## NAPA (NSF attachment protein alpha), Gallus gallus

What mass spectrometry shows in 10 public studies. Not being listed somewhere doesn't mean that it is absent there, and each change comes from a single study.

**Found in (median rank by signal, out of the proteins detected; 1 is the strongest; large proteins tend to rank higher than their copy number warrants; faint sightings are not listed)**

  brain | #670 of 6300 (1 study)
  liver | #870 of 5300 (1 study)
  DT40 cells | #820 of 4100 (1 study)
  chondrogenic micromass culture | #1300 of 5900 (1 study)
  midbrain | #1300 of 5800 (1 study)
  embryonic fibroblasts | #900 of 2300 (1 study)
  breast muscle | #710 of 1300 (1 study)
  bursa of Fabricius (Gallus gallus with Reticuloendotheliosis virus) | #3300 of 5600 (1 study)

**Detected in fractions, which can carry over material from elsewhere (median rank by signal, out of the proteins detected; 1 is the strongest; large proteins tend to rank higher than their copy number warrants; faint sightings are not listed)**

  pectoralis major muscle, sarcoplasmic reticulum | #130 of 1700 (1 study)
  DT40 cells, chromatin | #1300 of 4200 (1 study)

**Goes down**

  day 15 vs day 1 of chondrogenic culture — chondrogenic micromass cultures from chicken embryonic limb bud chondroprogenitor cells — 1.6-fold (n=3)
  day 6 vs day 1 of chondrogenic culture — chondrogenic micromass cultures from chicken embryonic limb bud chondroprogenitor cells — 1.7-fold (n=3)

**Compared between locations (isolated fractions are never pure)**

  migrasomes (collagen) vs cell body — Gallus gallus embryo cells — 1.5-fold higher (n=3)